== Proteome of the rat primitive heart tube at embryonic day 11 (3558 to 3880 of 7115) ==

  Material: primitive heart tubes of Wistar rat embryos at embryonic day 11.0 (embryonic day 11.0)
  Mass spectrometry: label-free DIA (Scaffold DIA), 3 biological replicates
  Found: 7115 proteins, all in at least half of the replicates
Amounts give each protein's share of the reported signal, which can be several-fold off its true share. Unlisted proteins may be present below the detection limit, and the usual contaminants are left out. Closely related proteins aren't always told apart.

rank	symbol	accession	protein name	abundance (ppm)	found in
3558	Mcrip1	B0BN72	Mapk-regulated corepressor-interacting protein 1	13	3/3
3559	Chka	Q01134	Choline kinase alpha	13	3/3
3560	Ube2s	B5DFI8	Ubiquitin-conjugating enzyme E2 S	13	3/3
3561	Abhd14b	Q6DGG1	Putative protein-lysine deacylase ABHD14B	13	3/3
3562	Trappc12	D3ZE49	Trafficking protein particle complex subunit 12	13	3/3
3563	Med1	D3ZRN2	Mediator of RNA polymerase II transcription subunit 1	13	3/3
3564	Exosc4	D4A4Y0	Exosome component 4	13	3/3
3565	Ranbp10	D3Z7Z5	RAN-binding protein 10	13	3/3
3566	Ykt6	Q5EGY4	Synaptobrevin homolog YKT6	13	3/3
3567	Atp2c1	Q64566	Calcium-transporting ATPase type 2C member 1	13	3/3
3568	Kin	D3ZRI6	Kin17 DNA and RNA-binding protein	13	3/3
3569	RGD1308134	B0BNM4	RCG33221, isoform CRA_c	13	3/3
3570	Arl6	B1WC73	ADP-ribosylation factor-like protein 6	13	3/3
3571	Pip4p2	Q4V888	Type 2 phosphatidylinositol 4,5-bisphosphate 4-phosphatase	13	3/3
3572	Babam2	Q6P7Q1	BRISC and BRCA1-A complex member 2	13	3/3
3573	Isg20l2	Q6AXU3	Interferon-stimulated 20 kDa exonuclease-like 2	13	3/3
3574	Reep3	D4A0H1	Receptor expression-enhancing protein	13	3/3
3575	Alg2	G3V6U3	Alpha-1,3/1,6-mannosyltransferase ALG2	13	3/3
3576	Akap17a	F1MAF2	A-kinase-anchoring protein 17A	13	3/3
3577	Dph5	Q569A7	Diphthine methyl ester synthase	13	3/3
3578	Tmem209	Q68FR5	Transmembrane protein 209	13	3/3
3579	Dad1	P61805	Dolichyl-diphosphooligosaccharide--protein glycosyltransferase subunit DAD1	13	3/3
3580	Lrba	A0A0G2JYI0	LPS-responsive beige-like anchor protein	13	3/3
3581	Ppp2r5c	A0A0G2JZD1	Serine/threonine-protein phosphatase 2A 56 kDa regulatory subunit	13	3/3
3582	Ccdc25	D4AAU6	Coiled-coil domain-containing protein 25	13	3/3
3583	Abr	A0A0G2JTR4	Active breakpoint cluster region-related protein	13	3/3
3584	Tmem97	Q5U3Y7	Sigma intracellular receptor 2	13	2/3
3585	Rab23	D3ZRM5	RAB23, member RAS oncogene family	13	3/3
3586	Wdr82	M0R565	WD repeat domain 82	13	3/3
3587	Wwc3	M0R8P6	WWC family member 3	13	3/3
3588	Mrpl53	B2RYW4	39S ribosomal protein L53, mitochondrial	13	3/3
3589	Ppox	D3ZVN7	Protoporphyrinogen oxidase	13	3/3
3590	Ptpn9	Q641Z2	Tyrosine-protein phosphatase non-receptor type 9	13	3/3
3591	Cryzl1	Q5XI39	Crystallin zeta-like 1	13	3/3
3592	Arhgap10	D4AB50	Rho GTPase activating protein 10	13	3/3
3593	Rida	P52759	2-iminobutanoate/2-iminopropanoate deaminase	13	3/3
3594	Taf9	Q5BKE0	Transcription initiation factor TFIID subunit 9	13	3/3
3595	Tenm3	F1LV44	Teneurin transmembrane protein 3	13	3/3
3596	Pars2	Q5M7W7	Probable proline--tRNA ligase, mitochondrial	13	3/3
3597	Rhob	P62747	Rho-related GTP-binding protein RhoB	13	3/3
3598	Fhl3	D3ZPF0	Four and a half LIM domains 3	13	3/3
3599	Msh3	F1LQM8	DNA mismatch repair protein	13	3/3
3600	Dscc1	D4ACA3	Sister chromatid cohesion protein DCC1	13	3/3
3601	Armcx3	Q5XID7	Armadillo repeat-containing X-linked protein 3	13	3/3
3602	Magt1	O35777	Dolichyl-diphosphooligosaccharide--protein glycosyltransferase subunit MAGT1	13	3/3
3603	Map3k20	D4AE17	Mitogen-activated protein kinase kinase kinase 20	13	3/3
3604	Phyh	P57093	Phytanoyl-CoA dioxygenase, peroxisomal	13	3/3
3605	Gstz1	P57113	Maleylacetoacetate isomerase	13	3/3
3606	Prc1	D3ZES9	Protein regulator of cytokinesis 1	13	3/3
3607	Zc2hc1a	A0A0G2K782	Zinc finger, C2HC-type-containing 1A	13	3/3
3608	Wdr37	D3ZQ02	WD repeat domain 37	13	3/3
3609	Haus8	Q5BK57	HAUS augmin-like complex subunit 8	13	3/3
3610	Trappc1	Q2KMM2	Trafficking protein particle complex subunit 1	13	3/3
3611	Leng8	D3ZX52	Leukocyte receptor cluster member 8	13	3/3
3612	RGD1308601	D4A3X1	Similar to hypothetical protein	13	3/3
3613	Telo2	D3ZQ30	Telomere length regulation protein TEL2 homolog	13	3/3
3614	Zc3hc1	A0A140UHX2	Zinc finger, C3HC-type-containing 1	13	3/3
3615	Inf2	E9PT22	Inverted formin, FH2 and WH2 domain containing	13	3/3
3616	Wwp1	Q4V8H7	E3 ubiquitin-protein ligase	13	3/3
3617	Synj2bp	Q9WVJ4	Synaptojanin-2-binding protein	13	2/3
3618	Fahd2a	B2RYW9	Oxaloacetate tautomerase Fahd2a, mitochondrial	13	3/3
3619	Endog	Q3V5X8	Endonuclease	13	3/3
3620	Nsun4	D4A099	5-methylcytosine rRNA methyltransferase NSUN4	13	3/3
3621	Ints8	D3ZLQ6	Integrator complex subunit 8	13	3/3
3622	Chsy1	D3ZRM3	Hexosyltransferase	13	3/3
3623	Cdk6	F1MA87	Cyclin-dependent kinase 6	13	3/3
3624	Sh3bp1	D3ZFJ3	SH3 domain-binding protein 1	13	3/3
3625	Rpl7l1	D4A1K2	Ribosomal protein L7-like 1	13	3/3
3626	N4bp1	D3ZT79	Nedd4-binding protein 1	13	3/3
3627	Ndufaf5	B2GV71	Arginine-hydroxylase NDUFAF5, mitochondrial	12	3/3
3628	Trmt112	B2RYS9	Multifunctional methyltransferase subunit TRM112-like protein	12	3/3
3629	Coq5	Q4G064	2-methoxy-6-polyprenyl-1,4-benzoquinol methylase, mitochondrial	12	3/3
3630	LOC681410	F1M3H8	Heterogeneous nuclear ribonucleoprotein A0	12	3/3
3631	Nelfb	D4ACV0	Negative elongation factor complex member B	12	3/3
3632	Aff4	D3ZSX2	AF4/FMR2 family, member 4	12	3/3
3633	Rnf214	D4A3V4	Ring finger protein 214	12	3/3
3634	Use1	F1LQ22	USE1-like protein	12	3/3
3635	Ehd3	Q8R491	EH domain-containing protein 3	12	3/3
3636	Riox1	D3ZU57	Ribosomal oxygenase 1	12	3/3
3637	Rere	Q62901	Arginine-glutamic acid dipeptide repeats protein	12	3/3
3638	Mmtag2	Q5M9I6	Multiple myeloma tumor-associated protein 2 homolog	12	3/3
3639	Uck1	B5DF24	Uridine-cytidine kinase	12	3/3
3640	Stx7	O70257	Syntaxin-7	12	3/3
3641	Trappc11	A0A0G2K1K5	Trafficking protein particle complex subunit 11	12	3/3
3642	Pld3	Q5FVH2	5'-3' exonuclease PLD3	12	3/3
3643	Ncdn	O35095	Neurochondrin	12	3/3
3644	Ercc3	Q4G005	General transcription and DNA repair factor IIH helicase/translocase subunit XPB	12	3/3
3645	Gga2	G3V8F7	Golgi associated, gamma adaptin ear containing, ARF binding protein 2, isoform CRA_a	12	3/3
3646	Ndufa6	D4A3V2	NADH dehydrogenase [ubiquinone] 1 alpha subcomplex subunit 6	12	3/3
3647	Cd44	P26051	CD44 antigen	12	3/3
3648	Mef2c	A0A096MJY4	Myocyte-specific enhancer factor 2C	12	3/3
3649	Nop9	D3ZKI9	NOP9 nucleolar protein	12	3/3
3650	Rbm12b	D3ZM54	RNA-binding motif protein 12B	12	3/3
3651	Polr1e	B0BN64	Polymerase (RNA) I associated factor 1 (Predicted)	12	3/3
3652	Atad2b	A0A0G2JX30	ATPase family, AAA domain-containing 2B	12	3/3
3653	Ptpra	Q03348	Receptor-type tyrosine-protein phosphatase alpha	12	3/3
3654	Srf	D3ZHH8	Serum response factor	12	3/3
3655	Cask	Q62915	Peripheral plasma membrane protein CASK	12	3/3
3656	Txlng	A0A0G2QC39	Taxilin gamma	12	3/3
3657	Srp9	D4A511	Signal recognition particle 9 kDa protein	12	3/3
3658	H1-6	P06349	Histone H1t	12	3/3
3659	GLTP	B0BNM9	Glycolipid transfer protein	12	3/3
3660	Dctn6	D4ADD8	Dynactin subunit 6	12	3/3
3661	Slc25a37	Q66H23	Mitoferrin-1	12	3/3
3662	Rars2	F7FFR1	Arginyl-tRNA synthetase	12	3/3
3663	Arih2	D3ZJB8	RBR-type E3 ubiquitin transferase	12	3/3
3664	Kdm3a	Q63679	Lysine-specific demethylase 3A	12	3/3
3665	Suz12	A0A0G2K2I0	SUZ12 polycomb repressive complex 2 subunit	12	3/3
3666	Top3b	D4A9Z2	DNA topoisomerase	12	3/3
3667	Sel1l	Q80Z70	Protein sel-1 homolog 1	12	3/3
3668	Gcdh	D3ZT90	Glutaryl-CoA dehydrogenase	12	3/3
3669	Arhgef40	A0A0G2JZE7	Rho guanine nucleotide exchange factor 40	12	3/3
3670	Cdan1	D4A1U4	Codanin 1	12	3/3
3671	Ice2	D3ZIQ8	Interactor of little elongation complex ELL subunit 2	12	3/3
3672	Pigu	Q8CHJ1	GPI-anchor transamidase component PIGU	12	3/3
3673	Ndrg4	Q9Z2L9	Protein NDRG4	12	3/3
3674	Psmb8	P28064	Proteasome subunit beta type-8	12	3/3
3675	Slc7a5	Q63016	Large neutral amino acids transporter small subunit 1	12	3/3
3676	Med20	Q5XIE9	Mediator of RNA polymerase II transcription subunit 20	12	3/3
3677	Tp53rk	D3ZCD7	Non-specific serine/threonine protein kinase	12	3/3
3678	Nfx1	D4AE50	Nuclear transcription factor, X-box-binding 1	12	3/3
3679	Taok2	Q9JLS3	Serine/threonine-protein kinase TAO2	12	3/3
3680	Nudt9	Q5XIG0	ADP-ribose pyrophosphatase, mitochondrial	12	3/3
3681	Sec61a2	D3ZEH3	SEC61 translocon subunit alpha 2	12	3/3
3682	Dsn1	Q4V7C0	DSN1 component of MIS12 kinetochore complex	12	3/3
3683	Prxl2a	Q6AXX6	Peroxiredoxin-like 2A	12	3/3
3684	Emc10	Q6AYH6	ER membrane protein complex subunit 10	12	3/3
3685	Ncaph2	Q4V8I2	Condensin-2 complex subunit H2	12	3/3
3686	Ctsh	P00786	Pro-cathepsin H	12	3/3
3687	Pex13	D4A2Y9	Peroxisomal membrane protein PEX13	12	3/3
3688	Rnf113a1	Q5PPN1	RING finger protein 113A-like	12	3/3
3689	Ccdc91	Q6AY97	Coiled-coil domain-containing protein 91	12	3/3
3690	Tsc22d4	Q3B8N7	TSC22 domain family protein 4	12	3/3
3691	Mlf2	D3ZPN3	Myeloid leukemia factor 2	12	3/3
3692	Cpne6	D4ACG7	Copine 6	12	3/3
3693	Rnaseh2b	Q5XI96	Ribonuclease H2 subunit B	12	3/3
3694	Wdr13	A0A0G2K0H6	WD repeat domain 13	12	3/3
3695	Pcolce	O08628	Procollagen C-endopeptidase enhancer 1	12	3/3
3696	Ldlr	P35952	Low-density lipoprotein receptor	12	3/3
3697	Spin1	Q4V8J7	Spindlin-1	12	3/3
3698	Nuf2	Q6AYL9	Kinetochore protein Nuf2	12	3/3
3699	Bin1	O08839	Myc box-dependent-interacting protein 1	12	3/3
3700	Pou2f1	P31503	POU domain, class 2, transcription factor 1	12	3/3
3701	Syf2	Q4QRB2	Pre-mRNA-splicing factor SYF2	12	3/3
3702	Uprt	D4ABC7	Uracil phosphoribosyltransferase homolog	12	3/3
3703	Ccnt1	D3ZC98	Cyclin-T1	12	3/3
3704	Parg	Q9QYM2	Poly(ADP-ribose) glycohydrolase	12	3/3
3705	Uqcc2	B5DFN3	Ubiquinol-cytochrome-c reductase complex assembly factor 2	12	3/3
3706	Csnk1e	Q99PS2	Casein kinase 1, epsilon	12	3/3
3707	Dpysl4	Q62951	Dihydropyrimidinase-related protein 4	12	3/3
3708	Mphosph10	G3V968	U3 small nucleolar ribonucleoprotein protein MPP10	12	3/3
3709	Tmcc1	D3ZH14	Transmembrane and coiled-coil domain family 1	12	3/3
3710	Med14	D4A020	Mediator of RNA polymerase II transcription subunit 14	12	3/3
3711	Prmt7	Q5U4E8	Protein arginine N-methyltransferase 7	12	3/3
3712	Uros	Q5XIF2	Hydroxymethylbilane hydrolyase [cyclizing]	12	3/3
3713	Samd4b	D4A769	Sterile alpha motif domain-containing 4B	12	3/3
3714	Sfswap	D3ZTQ1	Splicing factor, suppressor of white-apricot homolog	12	3/3
3715	Bola1	Q06C60	BolA family member 1	12	3/3
3716	Tsfm	Q9QYU2	Elongation factor Ts, mitochondrial	12	3/3
3717	Guk1	E9PTV0	Guanylate kinase	12	3/3
3718	Dpy19l1	D4AD75	Protein C-mannosyl-transferase DPY19L1	12	3/3
3719	Mrpl22	P0C2C0	Large ribosomal subunit protein uL22m	12	3/3
3720	Cirbp	P60825	Cold-inducible RNA-binding protein	12	3/3
3721	Stxbp3	Q99PV2	Syntaxin binding protein 3, isoform CRA_a	12	3/3
3722	Gna13	Q6Q7Y5	Guanine nucleotide-binding protein subunit alpha-13	12	3/3
3723	Pik3c2a	D3ZTF6	Phosphatidylinositol-4-phosphate 3-kinase	12	3/3
3724	Exoc5	P97878	Exocyst complex component 5	12	3/3
3725	Rprd1a	D4AAU4	Regulation of nuclear pre-mRNA domain-containing 1A	12	3/3
3726	Tdg	A0A096MIY3	Thymine-DNA glycosylase	12	3/3
3727	Tbrg4	Q5M9G9	FAST kinase domain-containing protein 4	12	3/3
3728	Nkap	Q4V7C9	NF-kappa-B-activating protein	11	3/3
3729	Stat1	A0A0G2JX93	Signal transducer and activator of transcription	11	3/3
3730	Cep43	Q4V7C1	Centrosomal protein 43	11	3/3
3731	Ak4	Q9WUS0	Adenylate kinase 4, mitochondrial	11	3/3
3732	Pcf11	D3ZY40	PCF11 cleavage and polyadenylation factor subunit	11	3/3
3733	Stk38	G3V9Q4	Serine/threonine kinase 38	11	3/3
3734	Hibadh	P29266	3-hydroxyisobutyrate dehydrogenase, mitochondrial	11	3/3
3735	Yars2	Q5I0L3	Tyrosine--tRNA ligase, mitochondrial	11	3/3
3736	Mrpl32	D4AEG6	Mitochondrial ribosomal protein L32	11	3/3
3737	Ubac2	F1LQF5	Phosphoglycerate dehydrogenase like 1	11	3/3
3738	Tent4b	A0A0G2K239	Terminal nucleotidyltransferase 4B	11	3/3
3739	Vamp8	Q9WUF4	Vesicle-associated membrane protein 8	11	3/3
3740	Asap1	Q1AAU6	Arf-GAP with SH3 domain, ANK repeat and PH domain-containing protein 1	11	3/3
3741	Cbll1	D3ZS02	RING-type E3 ubiquitin transferase	11	3/3
3742	Med17	D4ABU0	Mediator of RNA polymerase II transcription subunit 17	11	3/3
3743	Atad5	D4A058	ATPase family, AAA domain-containing 5	11	3/3
3744	Mpp2	D3ZAA9	MAGUK p55 subfamily member 2	11	3/3
3745	Smg9	Q5PQS6	Nonsense-mediated mRNA decay factor SMG9	11	3/3
3746	Usp8	D3ZN39	Ubiquitin specific protease 8 (Predicted)	11	3/3
3747	Ftsj1	D3ZZA1	Putative tRNA (cytidine(32)/guanosine(34)-2'-O)-methyltransferase	11	3/3
3748	Kri1	A0A0G2K4X2	Protein KRI1 homolog	11	3/3
3749	Gk	Q63060	Glycerol kinase	11	3/3
3750	Lrp4	Q9QYP1	Low-density lipoprotein receptor-related protein 4	11	3/3
3751	Naa38	G3V785	N(alpha)-acetyltransferase 38, NatC auxiliary subunit	11	3/3
3752	App	P08592	Amyloid-beta precursor protein	11	3/3
3753	Cab39l	Q5XIJ7	Calcium-binding protein 39-like	11	3/3
3754	Rab5b	A1L1J8	RAB5B, member RAS oncogene family	11	3/3
3755	Pus10	A0A0G2K0U8	tRNA pseudouridine(55) synthase	11	3/3
3756	Rabgef1	G3V631	RAB guanine nucleotide exchange factor (GEF) 1 (Predicted), isoform CRA_a	11	3/3
3757	Bcap29	Q5XIU4	B-cell receptor-associated protein	11	3/3
3758	Pde4d	P14270	3',5'-cyclic-AMP phosphodiesterase 4D	11	3/3
3759	Ric8a	Q80ZG1	Chaperone Ric-8A	11	3/3
3760	Tmem131	F1M5G8	Transmembrane protein 131	11	3/3
3761	Tox4	Q99PM1	TOX high mobility group box family member 4	11	3/3
3762	Sipa1l2	Q5JCS6	Signal-induced proliferation-associated 1-like protein 2	11	3/3
3763	Fbxo21	F1M5Q6	F-box protein 21	11	3/3
3764	Ptgr2	Q5BK81	Prostaglandin reductase 2	11	3/3
3765	Sirt2	Q5RJQ4	NAD-dependent protein deacetylase sirtuin-2	11	3/3
3766	Ap3m1	P53676	AP-3 complex subunit mu-1	11	3/3
3767	Iqcb1	D4A6J0	IQ calmodulin-binding motif containing 1 (Predicted), isoform CRA_a	11	3/3
3768	Nipsnap3b	Q5M949	Nipsnap homolog 3A (C. elegans)	11	3/3
3769	Myo5a	Q9QYF3	Unconventional myosin-Va	11	3/3
3770	Fry	E9PTY6	FRY microtubule-binding protein	11	3/3
3771	Uri1	D4A234	Similar to NNX3 (Predicted)	11	3/3
3772	Hdgfl3	Q923W4	Hepatoma-derived growth factor-related protein 3	11	3/3
3773	Tfcp2	A0A0G2JTJ9		11	3/3
3774	Eloa	Q63187	Elongin-A	11	3/3
3775	Casc4	D3ZW58	Golgi membrane protein 2	11	3/3
3776	Bclaf3	E9PSU1	BCLAF1 and THRAP3 family member 3	11	3/3
3777	Bud23	B1H275	BUD23, rRNA methyltransferase and ribosome maturation factor	11	3/3
3778	Tmem126a	Q5HZA9	Transmembrane protein 126A	11	3/3
3779	Lsm2	Q6MG66	LSM2 homolog, U6 small nuclear RNA and mRNA degradation-associated	11	3/3
3780	Rnaseh2c	D4A434	Ribonuclease H2, subunit C	11	3/3
3781	Spp2	Q62740	Secreted phosphoprotein 24	11	3/3
3782	Sulf2	Q3L472	Extracellular sulfatase	11	3/3
3783	Pdzd8	D3ZXY2	PDZ domain containing 8 (Predicted)	11	3/3
3784	Ubp1	D4A030	Upstream-binding protein 1	11	3/3
3785	Nsmce2	Q4V8A0	E3 SUMO-protein ligase NSE2	11	3/3
3786	Dnajc1	F1LVX1	DnaJ heat shock protein family (Hsp40) member C1	11	3/3
3787	Tnpo2	D3ZER6	Transportin 2	11	3/3
3788	Haus4	Q6AYC0	HAUS augmin-like complex, subunit 4	11	3/3
3789	Orc4	Q6P9Z8	Origin recognition complex subunit 4	11	3/3
3790	Crlf3	M0RDG7	Cytokine receptor-like factor 3	11	3/3
3791	Pgls	P85971	6-phosphogluconolactonase	11	3/3
3792	Tut7	D3ZKR9	Terminal uridylyl transferase 7	11	3/3
3793	Smad2	O70436	Mothers against decapentaplegic homolog 2	11	3/3
3794	Maea	Q5RKJ1	E3 ubiquitin-protein transferase MAEA	11	3/3
3795	Mab21l2	D4ACZ1	Mab-21-like 2	11	3/3
3796	Myo1e	Q63356	Unconventional myosin-Ie	11	3/3
3797	Pip4k2c	O88370	Phosphatidylinositol 5-phosphate 4-kinase type-2 gamma	11	3/3
3798	Hypk	F1M8A5	Huntingtin-interacting protein K	11	3/3
3799	Mettl1	M0R637	tRNA (guanine-N(7)-)-methyltransferase	11	3/3
3800	Arl15	F1M6C4	ADP-ribosylation factor-like GTPase 15	11	3/3
3801	Coq7	Q63619	NADPH-dependent 3-demethoxyubiquinone 3-hydroxylase, mitochondrial	11	3/3
3802	Ighm	F1LPW0	Immunoglobulin heavy constant mu	11	3/3
3803	Taf6	Q63801	Transcription initiation factor TFIID subunit 6	11	3/3
3804	Chtf18	D4AC99	Chromosome transmission fidelity factor 18	11	3/3
3805	Kdm4b	M0RB75	[Histone H3]-trimethyl-L-lysine(9) demethylase	11	3/3
3806	Impa2	Q8CIN7	Inositol monophosphatase 2	11	3/3
3807	Igfbp2	P12843	Insulin-like growth factor-binding protein 2	11	3/3
3808	Ogfr	Q9QXY4	Opioid growth factor receptor	11	3/3
3809	Osbpl11	B5DF74	Oxysterol-binding protein	11	3/3
3810	Pcbd2	M0RCX0	4a-hydroxytetrahydrobiopterin dehydratase	11	3/3
3811	Fads1	Q920R3	Acyl-CoA (8-3)-desaturase	11	3/3
3812	Eif2ak4	D4A7V9	eIF-2-alpha kinase GCN2	11	3/3
3813	Rab34	Q5U1Y1	Ras-related protein Rab-34	11	3/3
3814	Cetn2	G3V9W0	Centrin 2	11	3/3
3815	Hbq1b	D4A021	Hemoglobin subunit theta 1B	11	3/3
3816	Coro1a	Q91ZN1	Coronin-1A	11	3/3
3817	Hmgcl	P97519	Hydroxymethylglutaryl-CoA lyase, mitochondrial	11	3/3
3818	Orc5	A0A0G2K6D6	Origin recognition complex, subunit 5	11	3/3
3819	Nufip1	Q641W3	FMR1-interacting protein NUFIP1	11	3/3
3820	Gpatch11	F1LV52	Coiled-coil domain-containing protein 75	11	3/3
3821	Eif4ebp1	Q62622	Eukaryotic translation initiation factor 4E-binding protein 1	11	3/3
3822	Acsf3	D3ZUX7	Acyl-CoA synthetase family member 3	11	3/3
3823	RGD1564541	D4A067	STING ER exit protein	11	3/3
3824	Slc7a6os	G3V8N8	Probable RNA polymerase II nuclear localization protein SLC7A6OS	11	3/3
3825	Gucy1b1	P20595	Guanylate cyclase soluble subunit beta-1	11	3/3
3826	Olfml3	B0BNI5	Olfactomedin-like protein 3	11	3/3
3827	Gde1	Q9JL55	Glycerophosphodiester phosphodiesterase 1	11	3/3
3828	Polr3f	D3ZQ56	DNA-directed RNA polymerase III subunit RPC6	11	3/3
3829	Mt-co2	P00406	Cytochrome c oxidase subunit 2	11	3/3
3830	Stbd1	Q5FVN1	Starch-binding domain-containing protein 1	11	3/3
3831	Smc6	D4AB26	SMC6 structural maintenance of chromosomes 6-like 1 (Yeast) (Predicted)	11	3/3
3832	Raph1	D4ADX8	Ras association (RalGDS/AF-6) and pleckstrin homology domains 1	11	3/3
3833	Ngdn	D3ZBL3	Neuroguidin	11	3/3
3834	Washc4	D4A7I6	WASH complex subunit 4	11	3/3
3835	Maip1	Q6AY04	m-AAA protease-interacting protein 1, mitochondrial	11	3/3
3836	Uqcrh	Q5M9I5	Cytochrome b-c1 complex subunit 6, mitochondrial	11	3/3
3837	Hacd3	D4ABI7	Very-long-chain (3R)-3-hydroxyacyl-CoA dehydratase	11	3/3
3838	Colec12	Q4V885	Collectin-12	11	3/3
3839	Osbpl9	F1LRE5	Oxysterol-binding protein	11	3/3
3840	Arl6ip1	Q7TMZ5	ADP-ribosylation factor-like 6 interacting protein 1	11	3/3
3841	Gabarapl2	P60522	Gamma-aminobutyric acid receptor-associated protein-like 2	11	3/3
3842	Mbnl2	F2Z3T4	Muscleblind-like protein 2	11	3/3
3843	Adgrl2	O88923	Adhesion G protein-coupled receptor L2	11	3/3
3844	Setd6	D3ZSK5	N-lysine methyltransferase SETD6	11	3/3
3845	Tmem201	D3ZBW3	Transmembrane protein 201	11	3/3
3846	Ncoa2	Q9WUI9	Nuclear receptor coactivator 2	11	3/3
3847	Mettl18	Q4KM84	Histidine protein methyltransferase 1 homolog	11	3/3
3848	Aup1	A1L134	Lipid droplet-regulating VLDL assembly factor AUP1	11	3/3
3849	Nom1	M0R6J5	Nucleolar protein with MIF4G domain 1	11	3/3
3850	Yeats2	D3ZBV9	Similar to YEATS domain containing 2 (Predicted)	11	3/3
3851	Trim5	A0A0G2K6C7	Tripartite motif-containing 5	11	3/3
3852	Trh	P01150	Pro-thyrotropin-releasing hormone	11	3/3
3853	Smg8	D3ZQ80	Protein SMG8	10	3/3
3854	Itih1	B2RYM3	Inter-alpha trypsin inhibitor, heavy chain 1	10	3/3
3855	Map4k5	D3ZHL6	Mitogen-activated protein kinase kinase kinase kinase 5	10	3/3
3856	Tmem11	B0BN86	Transmembrane protein 11, mitochondrial	10	3/3
3857	G3V9J1	G3V9J1	Uncharacterized protein	10	3/3
3858	Wdr91	B2RYI0	WD repeat-containing protein 91	10	3/3
3859	Pip5k1a	D3ZSI8	Phosphatidylinositol 4-phosphate 5-kinase type-1 alpha	10	3/3
3860	Fsaf1	Q3KRF3	40S small subunit processome assembly factor 1	10	3/3
3861	Serpinb9	Q6AYF8		10	3/3
3862	Pnkp	A0A0G2JUH4	Polynucleotide kinase 3'-phosphatase	10	3/3
3863	Orc2	Q75PQ8	Origin recognition complex subunit 2	10	3/3
3864	Washc2	Q80X08	WASH complex subunit 2	10	3/3
3865	Nfxl1	F1LNF3	Nuclear transcription factor, X-box-binding-like 1	10	3/3
3866	Cblb	Q8K4S7	E3 ubiquitin-protein ligase CBL-B	10	3/3
3867	Slc25a22	A0A0G2K5L2	Mitochondrial glutamate carrier 1	10	3/3
3868	Ate1	A0A0G2JX45	Arginyl-tRNA--protein transferase 1	10	3/3
3869	Cxxc1	A1A5S2	CXXC-type zinc finger protein 1	10	3/3
3870	Stat2	Q5XI26	Signal transducer and activator of transcription	10	3/3
3871	Dbr1	B2RYJ2	Debranching RNA lariats 1	10	3/3
3872	Nop53	Q6QLN3	Ribosome biogenesis protein NOP53	10	3/3
3873	Riok1	G3V7T0	Serine/threonine-protein kinase RIO1	10	3/3
3874	Fbxo6	Q923V4	F-box only protein 6	10	3/3
3875	Emc6	D4ABX9	ER membrane protein complex subunit 6	10	3/3
3876	Myo9b	Q63358	Unconventional myosin-IXb	10	3/3
3877	Dcp1a	D4AE80	Decapping mRNA 1A	10	3/3
3878	Tacc2	A0A0G2K598	Transforming, acidic coiled-coil-containing protein 2	10	3/3
3879	Naf1	Q52KK4	H/ACA ribonucleoprotein complex non-core subunit NAF1	10	3/3
3880	Rabgap1l	D3ZKH6	RAB GTPase-activating protein 1-like	10	3/3